# LIMA1 LIM domain and actin binding 1, Bos taurus [E1BDU8]

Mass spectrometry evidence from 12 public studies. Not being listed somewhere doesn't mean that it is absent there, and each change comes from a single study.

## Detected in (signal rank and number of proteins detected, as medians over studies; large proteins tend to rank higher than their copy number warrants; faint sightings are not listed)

- testis  rank 320 of 4400 (1 study)
- granulosa cells  rank 340 of 4100 (1 study)
- MDBK cells (Bos taurus with Caprine alphaherpesvirus 1)  rank 320 of 3100 (1 study)
- MDBK cells  rank 360 of 3100 (1 study)
- endometrial epithelial cells  rank 280 of 1700 (1 study)
- anterior pituitary  rank 800 of 3800 (1 study)
- rumen epithelium  rank 780 of 3000 (1 study)
- myoblasts  rank 1500 of 4800 (1 study)
- arcuate nucleus  rank 1400 of 4300 (1 study)
- kidney  rank 1500 of 5200 (1 study)
- blastocyst  rank 1100 of 2200 (2 studies, 1000 to 1200)
- corpus luteum  rank 1100 of 1700 (1 study)

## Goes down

- pregnancy month >7 vs month 1-2 [corpus luteum of German Fleckvieh dairy cows]: 1.7-fold (n=8)